# Oosp3, Oocyte-secreted protein 3, Mus musculus

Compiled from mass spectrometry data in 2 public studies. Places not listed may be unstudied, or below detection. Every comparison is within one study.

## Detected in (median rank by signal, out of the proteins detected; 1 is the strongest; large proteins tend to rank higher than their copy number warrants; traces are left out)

• MII oocytes [no. 470 of 5200 (2 studies, 230 to 700)]
• late 1-cell embryo [no. 630 of 5200 (2 studies, 460 to 800)]
• late 2-cell embryo [no. 1600 of 5200 (2 studies, 1300 to 1900)]

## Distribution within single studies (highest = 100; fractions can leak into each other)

• MII oocytes 100, late 1-cell embryo 46, late 2-cell embryo 14
• MII oocytes 100, late 1-cell embryo 81, late 2-cell embryo 33, 4-cell embryo 23, down to blastocyst 7

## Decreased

• late 2-cell embryos vs late 1-cell embryos, in late 2-cell embryos of B6D2F1 mice vs late 1-cell embryos of B6D2F1 mice: 3.3x (n=2)
• late 2-cell embryo vs late 1-cell embryo, in mouse oocytes and preimplantation embryos: 2.4x (n=3)